Arl8 (ADP-ribosylation factor-like protein 8), Drosophila melanogaster

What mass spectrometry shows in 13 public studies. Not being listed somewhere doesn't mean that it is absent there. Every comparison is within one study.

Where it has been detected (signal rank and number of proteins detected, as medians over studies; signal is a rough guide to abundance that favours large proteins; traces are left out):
prepupa | #1100 of 6900 (1 study)
testis | #1300 of 5700 (1 study)
head | #1300 of 5300 (3 studies, 960 to 1500)
larva | #1400 of 5100 (2 studies, 870 to 1900)
male accessory gland | #970 of 1600 (1 study)
S2R+ cells | #1600 of 4200 (1 study)
midgut | #1300 of 2400 (1 study)
whole body | #1700 of 3100 (3 studies, 740 to 2000)

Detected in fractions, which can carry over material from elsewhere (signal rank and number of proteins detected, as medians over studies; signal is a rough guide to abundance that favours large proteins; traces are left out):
S2 cells, lipid droplets | #300 of 4100 (1 study)
L2-4 cells, soluble nuclear extract | #670 of 3800 (1 study)
L2-4 cells, membranes | #750 of 3900 (1 study)
L2-4 cells, cytoplasm | #1000 of 3300 (1 study)
L2-4 cells, chromatin | #1000 of 3400 (1 study)

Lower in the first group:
whole third instar Drosophila melanogaster larvae | heterozygous tim14 mutation vs mtDNA mutator alone | 1.6-fold (n=4)
Drosophila S2R+ cells | Fl(2)d knockdown vs lacZ control knockdown | 3.5-fold (n=4)